# NF-YC11 (At3g12480/MQC3.32) in Arabidopsis thaliana [Q9LHG0]

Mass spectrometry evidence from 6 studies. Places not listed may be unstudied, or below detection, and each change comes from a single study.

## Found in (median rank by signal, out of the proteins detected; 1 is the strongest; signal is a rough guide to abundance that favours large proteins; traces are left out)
whole plant [no. 2700 of 10000 (1 study)]
mature pollen [no. 2400 of 3700 (1 study)]
seedling [no. 3700 of 5800 (1 study)]
seed [no. 4800 of 7800 (1 study)]

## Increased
seeds of Arabidopsis thaliana accession Cvi-0 vs seeds of Arabidopsis thaliana accession Col-0; Cvi-0 vs Col-0, imbibed seeds, polysomal fraction: 2.7-fold (n=3)

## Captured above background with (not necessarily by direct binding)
biotin-labelled streptavidin pull-downs from transgenic Arabidopsis thaliana seedlings expressing nuclear TurboID-YFP; histone H2B-TurboID pull-down vs nuclear TurboID-YFP control: 3.1-fold (n=3)